**Danio rerio tnni1b Troponin I type 1b (skeletal, slow)**

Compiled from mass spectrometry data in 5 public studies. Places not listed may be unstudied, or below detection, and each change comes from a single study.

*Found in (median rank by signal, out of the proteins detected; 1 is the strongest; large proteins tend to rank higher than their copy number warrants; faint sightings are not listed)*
  atrium  no. 91 of 5300 (1 study)
  ventricle  no. 170 of 5000 (1 study)
  heart atrium  no. 78 of 830 (1 study)
  heart ventricle  no. 69 of 440 (1 study)
  heart  no. 120 of 1200 (1 study)
  larva  no. 4000 of 6000 (1 study)

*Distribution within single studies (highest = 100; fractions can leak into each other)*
  fractions of heart ventricle: whole 100, decellularized extracellular matrix 50, half-decellularized extracellular matrix 50